# Proteome of Pseudomonas aeruginosa PA14 Pel pellicle biofilms (1 to 456 of 1826)

Pseudomonas aeruginosa strain UCBPP-PA14 makes Pel as its only biofilm exopolysaccharide, a polymer of α-1,4-linked galactosamine and N-acetylgalactosamine. Cultures were left standing in tryptone broth at 20°C for a week, and the floating pellicle that formed was collected and lysed whole, so cells and matrix were extracted together. The study centres on ChiC, a secreted glycoside hydrolase family 18 chitinase, even though P. aeruginosa cannot grow on chitin.

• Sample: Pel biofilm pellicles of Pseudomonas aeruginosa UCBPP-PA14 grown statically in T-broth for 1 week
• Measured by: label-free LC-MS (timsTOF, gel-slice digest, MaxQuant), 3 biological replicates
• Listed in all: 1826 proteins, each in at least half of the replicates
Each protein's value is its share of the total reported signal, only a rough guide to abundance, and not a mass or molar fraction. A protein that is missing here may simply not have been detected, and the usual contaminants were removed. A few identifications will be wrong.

Rank	Gene	Name	Share (ppm)
1	chiC	Chitinase	39000
2	groEL	Chaperonin GroEL	23000
3	fliC	Flagellin	22000
4	PA14_61200	Filamentous haemagglutinin FhaB/tRNA nuclease CdiA-like TPS domain-containing protein	17000
5	ybeJ	Putative binding protein component of ABC transporter	17000
6	PA14_13140	DUF1329 domain-containing protein	14000
7	lpdG	Dihydrolipoyl dehydrogenase	14000
8	lasB	Elastase	14000
9	oprH	PhoP/Q and low Mg2+ inducible outer membrane prote	14000
10	dppA1	Di/tripeptide-binding protein 1	13000
11	acnA	Aconitate hydratase	12000
12	phhC	Aminotransferase	10000
13	cpbD	Chitin-binding protein CbpD	10000
14	pnp	Polyribonucleotide nucleotidyltransferase	9700
15	azu	Azurin	9500
16	fusA1	Elongation factor G	9300
17	braC	Branched-chain amino acid transport protein BraC	9200
18	PA14_59840	Uncharacterized protein	9200
19	maeB	Malic enzyme	8900
20	sodB	Superoxide dismutase	8200
21	lpdV	Dihydrolipoyl dehydrogenase	8200
22	dppA4	Di/tripeptide-binding protein 4	7800
23	PA14_27675	Uncharacterized protein	7800
24	arcB	Ornithine carbamoyltransferase	7600
25	lap	Aminopeptidase	7400
26	PA14_61190	Putative hemolysin activation/secretion protein	7200
27	PA14_21120	Secreted protein	7200
28	oprF	Major porin and structural outer membrane porin OprF	7100
29	PA14_00080	Cytochrome c domain-containing protein	7000
30	atpD	ATP synthase subunit beta	6900
31	fahA	Fumarylacetoacetase	6900
32	gabT	4-aminobutyrate aminotransferase	6800
33	atoB	Acetyl-CoA acetyltransferase	6700
34	PA14_68070	Putative ABC transporter, periplasmic amino acid-binding protein	6700
35	hutU	Urocanate hydratase	6600
36	aotJ	Arginine/ornithine binding protein AotJ	6600
37	arcA	Arginine deiminase	6500
38	choS	Putative cholesterol oxidase	6500
39	pa1L	PA-I galactophilic lectin	6200
40	ilvE	Branched-chain-amino-acid aminotransferase	6100
41	ilvC	Ketol-acid reductoisomerase (NADP(+))	6000
42	spuD	Putrescine-binding periplasmic protein SpuD	6000
43	yafH	Acyl-coenzyme A dehydrogenase	5900
44	dsbA	Thiol:disulfide interchange protein DsbA	5600
45	atpA	ATP synthase subunit alpha	5600
46	ahcY	Adenosylhomocysteinase	5400
47	phzH	Potential phenazine-modifying enzyme	5400
48	ansB	Glutaminase-asparaginase	5400
49	PA14_05510	UPF0312 protein PA14_05510	5200
50	glcB	Malate synthase G	5200
51	PA14_00620	Secreted protein	5100
52	aruC	Acetylornithine aminotransferase	5000
53	oprD	Basic amino acid, basic peptide and imipenem outer membrane porin OprD	5000
54	PA14_31530	Putative acyl-CoA thiolase	4900
55	tuf1	Elongation factor Tu	4800
56	nuh	Nonspecific ribonucleoside hydrolase	4700
57	metK	S-adenosylmethionine synthase	4500
58	PA14_09630	Putative acyl-CoA dehydrogenase	4500
59	PA14_72640	Putative ABC transporter, periplasmic binding protein	4200
60	speC	Putative ornithine decarboxylase	4100
61	dppA3	Di/tripeptide-binding protein 3	4100
62	ycaC	Putative hydrolase	4000
63	ysgA	Putative dienelactone hydrolase	4000
64	gltA	Citrate synthase	3900
65	purA	Adenylosuccinate synthetase	3800
66	phzD2	Phenazine biosynthesis protein PhzD	3800
67	PA14_67440	Putative chlorohydrolase	3700
68	PA14_49300	Probable lipoxygenase	3600
69	dnaN	Beta sliding clamp	3600
70	PA14_14390	Putative ABC-type transport protein, periplasmic c	3600
71	PA14_11910	MaoC-like domain-containing protein	3500
72	PA14_06600	Putative acyl-CoA dehydrogenase	3500
73	tyrB	Aminotransferase	3500
74	PA14_43030	Type VI secretion system contractile sheath large subunit	3400
75	mmsA	Methylmalonate-semialdehyde dehydrogenase	3400
76	sthA	Soluble pyridine nucleotide transhydrogenase	3200
77	cysK	Cysteine synthase	3000
78	PA14_05230	Probable cystathionine gamma-lyase	3000
79	PA14_50740	Glycine zipper 2TM domain-containing protein	3000
80	PA14_23720	Putative translation initiation inhibitor	2900
81	cysP	Sulfate-binding protein of ABC transporter	2900
82	ndk	Nucleoside diphosphate kinase	2800
83	PA14_03490	Putative decarboxylase	2800
84	gltB	Putative binding protein component of ABC sugar transporter	2800
85	PA14_29230	Putative hydrolase	2800
86	PA14_54640	Probable enoyl-CoA hydratase/isomerase	2700
87	purE	N5-carboxyaminoimidazole ribonucleotide mutase	2600
88	trxB1	Thioredoxin reductase	2600
89	pstS	Phosphate-binding protein PstS	2600
90	oprQ	Putative outer membrane porin, OprD family	2500
91	spuC	Putrescine aminotransferase	2500
92	fptA	Fe(III)-pyochelin outer membrane receptor	2500
93	adhA	Alcohol dehydrogenase, zinc-containing	2500
94	ileS	Isoleucine--tRNA ligase	2400
95	PA14_25840	Electron transfer flavoprotein-ubiquinone oxidoreductase	2300
96	yhdW	Putative amino-acid ABC transporter binding protei	2300
97	PA14_40200	Putative exported oxidoreductase	2300
98	icd	Isocitrate dehydrogenase [NADP]	2300
99	dppA2	Di/tripeptide-binding protein 2	2200
100	PA14_13130	DUF1302 domain-containing protein	2200
101	tpiA	Triosephosphate isomerase	2200
102	glyA	Serine hydroxymethyltransferase	2100
103	tal	Transaldolase	2100
104	oprL	Peptidoglycan-associated protein	2100
105	guaB	Inosine-5-monophosphate dehydrogenase	2100
106	cpo	Chloroperoxidase	2100
107	gor	Glutathione reductase	2100
108	aceF	Acetyltransferase component of pyruvate dehydrogenase complex	2000
109	argC	N-acetyl-gamma-glutamyl-phosphate reductase	2000
110	tpx	Thiol peroxidase	2000
111	dppA5	Probable di/tripeptide-binding protein 5	2000
112	metZ	O-succinylhomoserine sulfhydrylase	1900
113	PA14_63780	Uncharacterized protein	1900
114	hutH	Histidine ammonia-lyase	1900
115	PA14_33420	Putative hydrolase	1900
116	moaB2	Molybdenum cofactor biosynthesis protein B	1900
117	spuE	Polyamine transport protein	1900
118	metE	5-methyltetrahydropteroyltriglutamate--homocysteine methyltransferase	1800
119	PA14_21960	Putative ABC transporter, periplasmic substrate-binding protein	1800
120	fpr	Ferredoxin--NADP reductase	1800
121	PA14_43840	Putative dienelactone hydrolase family protein	1800
122	hupB	DNA-binding protein HU	1800
123	fadB	Fatty acid oxidation complex subunit alpha	1800
124	napA	Periplasmic nitrate reductase	1800
125	ribH	6,7-dimethyl-8-ribityllumazine synthase	1800
126	PA14_58330	DUF541 domain-containing protein	1800
127	PA14_13010	Methionine ABC transporter substrate-binding protein	1800
128	PA14_16100	PET hydrolase/cutinase-like domain-containing protein	1700
129	kynU	Kynureninase	1700
130	PA14_67050	Putative amino acid ABC transporter, periplasmic amino acid-binding protein	1700
131	trxA	Thioredoxin	1700
132	srpL	Putative sulfonate ABC transporter, periplasmic sulfonate-binding protein	1700
133	lasA	Protease LasA	1700
134	fdnG	Formate dehydrogenase-O, major subunit	1700
135	PA14_49330	Dienelactone hydrolase domain-containing protein	1600
136	PA14_51830	Probable dna-binding stress protein	1600
137	dapA	4-hydroxy-tetrahydrodipicolinate synthase	1600
138	PA14_41950	Putative enoyl-CoA hydratase/isomerase	1600
139	PA14_24600	Putative carboxypeptidase	1600
140	amiE	Aliphatic amidase	1600
141	ompP1	Putative outer membrane protein	1600
142	katA	Catalase	1600
143	pilA	Pilin	1600
144	ggt	Gamma-glutamyltranspeptidase	1600
145	PA14_24980	MOSC domain-containing protein	1500
146	hemB	Delta-aminolevulinic acid dehydratase	1500
147	gcvP2	Glycine dehydrogenase (decarboxylating)	1500
148	csy3	CRISPR-associated protein Csy3	1500
149	elbB	Glyoxalase	1500
150	metY	Homocysteine synthase	1500
151	oprC	Outer membrane copper receptor OprC	1400
152	gshB	Glutathione synthetase	1400
153	snr1	Cytochrome c Snr1	1400
154	dnaK	Chaperone protein DnaK	1400
155	PA14_70480	Putative endoribonuclease L-PSP	1400
156	ahpC	Alkyl hydroperoxide reductase C	1400
157	fusA2	Elongation factor G	1400
158	yadF	Carbonic anhydrase	1400
159	hisZ	ATP phosphoribosyltransferase regulatory subunit	1400
160	rmlC	dTDP-4-dehydrorhamnose 3,5-epimerase	1400
161	cysM	Cysteine synthase	1400
162	leuB	3-isopropylmalate dehydrogenase	1400
163	PA14_68260	Probable c4-dicarboxylate-binding protein	1300
164	PA14_00690	Putative metallo-beta-lactamase	1300
165	fabB	3-oxoacyl-[acyl-carrier-protein] synthase 1	1200
166	secB	Protein-export protein SecB	1200
167	PA14_51860	HIT domain-containing protein	1200
168	PA14_58410	Putative outer membrane porin	1200
169	hcpA	Secreted protein Hcp	1200
170	PA14_73120	Putative periplasmic transport protein	1200
171	metG	Methionine--tRNA ligase	1200
172	pagL	Lipid A deacylase	1200
173	ltaA	L-threonine aldolase	1200
174	gcvT2	Glycine cleavage system T protein	1200
175	hflK	Protein HflK	1200
176	hemL	Glutamate-1-semialdehyde 2,1-aminomutase	1100
177	pyrB	Aspartate carbamoyltransferase catalytic subunit	1100
178	algP	Alginate regulatory protein AlgP	1100
179	PA14_34050	Type VI secretion system contractile sheath large subunit	1100
180	bfrB	Bacterioferritin	1100
181	PA14_22330	Putative glycine betaine-binding protein	1100
182	PA14_33900	Putative aldehyde dehydrogenase	1100
183	PA14_64900	Putative binding protein component of ABC transporter	1100
184	PA14_36200	Putative binding protein component of ABC transporter	1000
185	gatA	Glutamyl-tRNA(Gln) amidotransferase subunit A	1000
186	cysI	Putative sulfite or nitrite reductas	1000
187	PA14_50660	Putative cysteine synthase	1000
188	pmbA	PmbA protein	1000
189	PA14_20960	Putativ isomerase	1000
190	glmS	Glutamine--fructose-6-phosphate aminotransferase [isomerizing]	1000
191	glpK	Glycerol kinase	1000
192	cc4	Cytochrome c4	1000
193	pap	Proline iminopeptidase	1000
194	PA14_21175	Putative ABC-type phosphate/phosphonate transport system, periplasmic component	1000
195	lptD	LPS-assembly protein LptD	1000
196	PA14_05820	Putative acyl-CoA transferase	1000
197	asd	Aspartate-semialdehyde dehydrogenase	1000
198	PA14_00780	Putative carbonic anhydrases	1000
199	fabH-2	Putative 3-oxoacyl-(Acyl-carrier-protein) synthase III	990
200	hemF	Oxygen-dependent coproporphyrinogen-III oxidase	990
201	PA14_52060	Dehydrogenase	990
202	purK	N5-carboxyaminoimidazole ribonucleotide synthase	990
203	PA14_26190	Alpha/beta hydrolase	990
204	PA14_70170	(S)-ureidoglycine aminohydrolase cupin domain-containing protein	980
205	fadA	3-ketoacyl-CoA thiolase	980
206	PA14_40860	Putative sterol carrier protein	980
207	PA14_53000	Putative pterin-4-alpha-carbinolamine dehydratase	970
208	oprM	Major intrinsic multiple antibiotic resistance efflux outer membrane protein OprM	970
209	PA14_41130	Putative binding protein component of ABC transporter	970
210	rmlA	Glucose-1-phosphate thymidylyltransferase	970
211	PA14_17410	S-formylglutathione hydrolase	960
212	PA14_44080	START domain-containing protein	950
213	PA14_01490	Putative hemolysin	950
214	nuoG	NADH-quinone oxidoreductase	940
215	estA	Esterase EstA	940
216	PA14_16560	Putative lipoprotein	940
217	mpl	UDP-N-acetylmuramate--L-alanyl-gamma-D-glutamyl-meso-2,6-diaminoheptandioate ligase	940
218	nuoF	NADH-quinone oxidoreductase subunit F	930
219	hvn	Putative halovibrin	930
220	ompH	Putative outer membrane efflux protein	920
221	PA14_61600	Renalase	920
222	aldH	Putative aldehyde dehydrogenase	920
223	pepA	Probable cytosol aminopeptidase	910
224	yieF	Putative oxidoreductase	910
225	pepN	Aminopeptidase N	900
226	PA14_30360	Putative anthranilate phosphoribosyltransferase	900
227	pchA	Putative aldehyde dehydrogenase	890
228	argJ	Arginine biosynthesis bifunctional protein ArgJ	870
229	PA14_68440	Putative oxidoreductase, molybdopterin-binding	860
230	PA14_54660	Probable enoyl-CoA hydratase/isomerase	860
231	argH	Argininosuccinate lyase	860
232	rpe	Ribulose-phosphate 3-epimerase	850
233	sucC	Succinate--CoA ligase [ADP-forming] subunit beta	850
234	eprS	Putative serine protease	840
235	dadX	Alanine racemase	830
236	PA14_21820	Peptidyl-prolyl cis-trans isomerase	830
237	pgi	Glucose-6-phosphate isomerase	830
238	glnS	Glutamine--tRNA ligase	810
239	fpvA	Ferripyoverdine receptor	810
240	PA14_07430	Peptidase M60 domain-containing protein	800
241	PA14_07870	Putative binding protein component of ABC transporter	800
242	aroA	3-phosphoshikimate 1-carboxyvinyltransferase	790
243	gdhB	Glutamate dehydrogenase	780
244	PA14_71030	Putative glycine betaine/L-proline ABC transporter, periplasmic component	780
245	pvdN	PvdN	780
246	sbp	Sulfate-binding protein	780
247	purD	Phosphoribosylamine--glycine ligase	770
248	PA14_04300	DUF1508 domain-containing protein	750
249	proX	Putative binding protein component of ABC transporter	740
250	PA14_06990	Putative exported protein	740
251	fabA	3-hydroxydecanoyl-[acyl-carrier-protein] dehydratase	740
252	PA14_46780	Glyoxalase/fosfomycin resistance/dioxygenase domain-containing protein	740
253	PA14_01750	Putative hydrolase	730
254	cysS	Cysteine--tRNA ligase	720
255	fliY	Putative binding protein component of ABC transporter	720
256	thrS	Threonine--tRNA ligase	720
257	ilvD	Dihydroxy-acid dehydratase	710
258	pcaF	3-oxoadipyl-CoA thiolase	710
259	ygaU	Putative LysM domain protein	690
260	lecB	Fucose-binding lectin PA-IIL	690
261	ldh	Leucine dehydrogenase	690
262	PA14_54620	Probable aldehyde dehydrogenase	680
263	PA14_47490	Putative enzyme	670
264	cheW	Putative purine-binding chemotaxis protein CheW	660
265	nadC	Quinolinate phosphoribosyltransferase [decarboxylating]	660
266	prlC	Oligopeptidase A	650
267	PA14_64840	Putative oxidoreductase	650
268	PA14_34330	Putative transmembrane protein	650
269	opdO	Putative outer membrane porin	650
270	pra	Putative activator of alkane oxidation	640
271	PA14_37780	DUF218 domain-containing protein	640
272	accB	Biotin carboxyl carrier protein of acetyl-CoA carboxylase	630
273	PA14_05860	Putative long-chain acyl-CoA thioester hydrolase family protein	630
274	pilY1	Type IV pilus biogenesis factor PilY1	630
275	speE	Polyamine aminopropyltransferase	630
276	PA14_28350	AB hydrolase-1 domain-containing protein	610
277	PA14_62240	Pentapeptide repeat-containing protein	610
278	PA14_27990	Putative sialidase	610
279	sodM	Superoxide dismutase	600
280	gabD	Succinate-semialdehyde dehydrogenase, NADP-dependent activity	600
281	astB	N-succinylarginine dihydrolase	600
282	PA14_09820	Putative acetolactate synthase large subunit	600
283	yfbQ	Putative aminotransferase	600
284	ybdL	Putative aminotransferase	590
285	catI	3-oxoadipate CoA-transferase	580
286	thrH	Homoserine kinase	580
287	PA14_44820	5-hydroxyisourate hydrolase	570
288	PA14_24610	Putative hydrolase	570
289	ribC	Riboflavin synthase alpha chain	570
290	hisH1	Imidazole glycerol phosphate synthase subunit HisH	570
291	msrA	Peptide methionine sulfoxide reductase MsrA	570
292	nuoC	NADH-quinone oxidoreductase subunit C/D	560
293	hemC	Porphobilinogen deaminase	550
294	ppsA	Phosphoenolpyruvate synthase	550
295	PA14_58375	Probable metallopeptidase	550
296	sucB	Dihydrolipoyllysine-residue succinyltransferase component of 2-oxoglutarate dehydrogenase complex	550
297	cpg2	Carboxypeptidase G2	550
298	pepP	Aminopeptidase P	550
299	rpiA	Ribose-5-phosphate isomerase A	540
300	pyrC	Noncatalytic dihydroorotase-like protein noncataly	530
301	PA14_25210	Probable S-methyl-5-thioinosine phosphorylase	530
302	panB2	3-methyl-2-oxobutanoate hydroxymethyltransferase 2	530
303	gmd	GDP-mannose 4,6-dehydratase	530
304	tsf	Elongation factor Ts	530
305	adi	Putative Orn/Arg/Lys decarboxylase	520
306	pac	Putative penicillin amidase	520
307	ccoP	Cbb3-type cytochrome c oxidase subunit	520
308	flgE	Flagellar hook protein FlgE	520
309	tolQ	Tol-Pal system protein TolQ	520
310	PA14_13990	Putative amino acid ABC transporter	520
311	psd	Phosphatidylserine decarboxylase proenzyme	520
312	PA14_16260	Putative oxidoreductase, FAD/FMN-binding	510
313	PA14_62410	PhzF family phenazine biosynthesis protein	510
314	purU1	Formyltetrahydrofolate deformylase	510
315	pqsH	2-heptyl-3-hydroxy-4(1H)-quinolone synthase	510
316	hflC	Protein HflC	500
317	hisG	ATP phosphoribosyltransferase	500
318	mexB	Efflux pump membrane transporter	500
319	proA	Gamma-glutamyl phosphate reductase	490
320	aruD	N-succinylglutamate 5-semialdehyde dehydrogenase	490
321	pdxA	4-hydroxythreonine-4-phosphate dehydrogenase	490
322	PA14_01780	Putative nucleoside 2-deoxyribosyltransferase	490
323	PA14_18640	Putative oxidoreductase, molybdopterin-binding	480
324	fabD	Malonyl CoA-acyl carrier protein transacylase	480
325	PA14_31470	Putative acyl-CoA synthetases (AMP-forming)	470
326	cspB	Putative major cold shock protein	470
327	PA14_28340	Putative peroxidase	470
328	opdQ	Putative outer membrane porin	470
329	thiD	Phosphomethylpyrimidine kinase	460
330	lysA	Diaminopimelate decarboxylase	460
331	etfA	Electron transfer flavoprotein alpha-subunit	460
332	PA14_57570	Ubiquinol-cytochrome c reductase iron-sulfur subunit	460
333	murF	UDP-N-acetylmuramoyl-tripeptide--D-alanyl-D-alanine ligase	450
334	PA14_54630	Probable acyl-CoA dehydrogenase	450
335	catB	Muconate cycloisomerase I	450
336	atpG	ATP synthase gamma chain	450
337	PA14_07355	CMD domain-containing protein	450
338	PA14_41640	Putative 4-hydroxy-4-methyl-2-oxoglutarate aldolase	450
339	PA14_46830	YCII-related domain-containing protein	450
340	arnB	UDP-4-amino-4-deoxy-L-arabinose--oxoglutarate aminotransferase	440
341	PA14_04810	Aldehyde dehydrogenase	430
342	PA14_29240	Putative hydrolase	420
343	PA14_16140	DUF2170 family protein	420
344	bfrA	Bacterioferritin	420
345	PA14_14230	Putative periplasmic transport protein	420
346	ccoO	Putative cytochrome c oxidase, cbb3-type, subunit II	420
347	PA14_47360	Putative oligopeptidase	420
348	adhC	S-(hydroxymethyl)glutathione dehydrogenase	420
349	hutI	Imidazolonepropionase	410
350	suhB	Inositol-1-monophosphatase	410
351	cas6f	CRISPR-associated endonuclease Cas6/Csy4	410
352	aceA	Pyruvate dehydrogenase E1 component	400
353	cysE	Serine O-acetyltransferase	400
354	gda1	Guanine deaminase	400
355	PA14_42670	Putative membrane protein	400
356	acpP	Acyl carrier protein	400
357	bioA	Putative pyridoxal-dependent aminotransferase	400
358	pcaJ	3-oxoadipate CoA-transferase	400
359	PA14_57600	Putative oxidoreductase, aldo/keto reductase famil	400
360	PA14_58070	Putative tldD protein	390
361	etfB	Electron transfer flavoprotein beta-subunit	390
362	PA14_56370	Putative amidase/protease	390
363	oprE	Anaerobically-induced outer membrane porin OprE	390
364	PA14_20670	Putative glutamine synthetase	390
365	sucD	Succinate--CoA ligase	390
366	pckA	Phosphoenolpyruvate carboxykinase (ATP)	380
367	PA14_13090	Probable 3-ketoacyl-CoA thiolase	380
368	pcaD	Beta-ketoadipate enol-lactone hydrolase	380
369	PA14_18160	Zinc-type alcohol dehydrogenase-like protein	380
370	PA14_23670	Putative bleomycin resistance protein	380
371	PA14_23240	Putative hydrolase	380
372	PA14_62690	Osmotically-inducible protein Y	380
373	gapA	Glyceraldehyde-3-phosphate dehydrogenase	370
374	PA14_15870	Putative acetyltransferase	370
375	PA14_08420	Putative HIT family protein	370
376	hpt	Putative hypoxanthine phosphoribosyltransferase	370
377	rbsB	Binding protein component of ABC ribose transporter	370
378	hmgA	Homogentisate 1,2-dioxygenase	370
379	PA14_15200	Putative TRAP-type C4-dicarboxylate transport	360
380	argE	Acetylornithine deacetylase	360
381	PA14_06130	Virginiamycin B lyase	360
382	PA14_26700	Putative acyl-CoA dehydrogenase	360
383	prkA	Uncharacterized protein	360
384	gcvP1	Glycine dehydrogenase (decarboxylating)	360
385	metF	Methylenetetrahydrofolate reductase	350
386	dcd	dCTP deaminase	350
387	aguA	Agmatine deiminase	350
388	folX	D-erythro-7,8-dihydroneopterin triphosphate epimerase	340
389	rpsE	Small ribosomal subunit protein uS5	340
390	yafJ	Putative glutamine amidotransferase	340
391	gcvH1	Glycine cleavage system H protein	340
392	ssb	Single-stranded DNA-binding protein	340
393	sdhA	Succinate dehydrogenase flavoprotein subunit	340
394	PA14_56990	Chromosome partitioning protein ParB	330
395	PA14_52610	Possible threonine aldolase	330
396	scoB	3-oxoadipate CoA-transferase	330
397	gap2	Glyceraldehyde-3-phosphate dehydrogenase-like protein	330
398	fdhA	Glutathione-independent formaldehyde dehydrogenase	330
399	opbA	Porin	330
400	fumA	Fumarate hydratase class I	330
401	gatB	Aspartyl/glutamyl-tRNA(Asn/Gln) amidotransferase subunit B	330
402	ppiC2	Peptidylprolyl isomerase	330
403	PA14_04100	DUF4399 domain-containing protein	320
404	leuS	Leucine--tRNA ligase	320
405	ackA	Acetate kinase	320
406	ilvA1	L-threonine dehydratase	320
407	PA14_50820	Probable esterase	320
408	antA	Anthranilate dioxygenase large subunit	320
409	rpsB	Small ribosomal subunit protein uS2	320
410	map	Methionine aminopeptidase	320
411	maeA	NAD-dependent malic enzyme	320
412	PA14_26350	Putative metallo-beta-lactamase family protein	310
413	phzB2	Phenazine biosynthesis protein PhzB 2	310
414	osmE	Osmotically inducible lipoprotein OsmE	310
415	merA	Mercuric reductase	310
416	PA14_34670	Putative enzyme of the cupin superfamily	310
417	PA14_17690	Putative glutamate synthase, large subunit	310
418	PA14_14290	GST N-terminal domain-containing protein	310
419	PA14_04870	Putative peptidase	300
420	dut	Deoxyuridine 5'-triphosphate nucleotidohydrolase	300
421	PA14_58250	Putative membrane protein	300
422	gcdH	Glutaryl-CoA dehydrogenase	300
423	PA14_09580	Nitronate monooxygenase	300
424	mgtA	Magnesium-transporting ATPase, P-type 1	300
425	PA14_19350	Putative peptidase or cellulase	300
426	PA14_64030	DUF2333 family protein	290
427	gpFI	Putative prophage major tail sheath protein	290
428	PA14_35150	Putative Zn-dependent alcohol dehydrogenase	290
429	coaD	Phosphopantetheine adenylyltransferase	290
430	PA14_06640	Putative acyl-CoA dehydrogenase	290
431	PA14_04010	Transcriptional regulator	290
432	gmhA	Phosphoheptose isomerase	290
433	PA14_34070	Type VI secretion system contractile sheath small subunit	290
434	eco	Ecotin	290
435	sndH	L-sorbosone dehydrogenase	290
436	mqoA	Probable malate:quinone oxidoreductase	290
437	cobN	Cobalamin biosynthetic protein CobN	290
438	btuB	Putative tonB-dependent receptor	280
439	opmD	Outer membrane protein	280
440	sppA	Putative peptidase	280
441	edd	Phosphogluconate dehydratase	280
442	PA14_43600	Putative thioesterase	280
443	cinA	Putative competence-damaged protein	270
444	aroF-1	Phospho-2-dehydro-3-deoxyheptonate aldolase	270
445	carB	Carbamoyl-phosphate synthase large chain	270
446	tktA	Transketolase	270
447	PA14_28960	PhnB-like domain-containing protein	270
448	acsB	Acetyl-coenzyme A synthetase	270
449	valS	Valine--tRNA ligase	270
450	bamB	Outer membrane protein assembly factor BamB	270
451	thiG	Thiazole synthase	270
452	PA14_06620	Putative acyl-CoA dehydrogenase	260
453	PA14_68670	Putative carboxypeptidase	260
454	serC	Phosphoserine aminotransferase	260
455	gnyL	Hydroxymethylglutaryl-CoA lyase	260
456	aruG	Arginine/ornithine succinyltransferase AII subunit	260

The chitinase ChiC ranks first, and the chitin-binding protein CbpD is also near the top. Much of the upper list is secreted or periplasmic: elastase LasB, aminopeptidase, azurin, the two-partner secretion protein FhaB/CdiA and its partner transporter, and substrate-binding proteins for peptides, amino acids and putrescine. Because the whole pellicle was extracted, matrix-associated and secreted proteins are mixed with the cellular proteome. Values are each protein's share of the total measured intensity, not absolute amounts.